# uvrB (UvrABC system protein B), Pseudomonas aeruginosa

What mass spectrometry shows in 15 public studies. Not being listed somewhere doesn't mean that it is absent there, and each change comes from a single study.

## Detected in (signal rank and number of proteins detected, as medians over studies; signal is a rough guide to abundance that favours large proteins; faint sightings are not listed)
cultured cells [no. 780 of 2800 (13 studies, middle half 660 to 970)]
cultured cells (Pseudomonas aeruginosa with Pseudomonas phage phiKZ) [no. 1100 of 3000 (2 studies, 690 to 1400)]
cultured cells (Pseudomonas aeruginosa with Pseudomonas phage WCHPA-P1) [no. 1200 of 3400 (1 study)]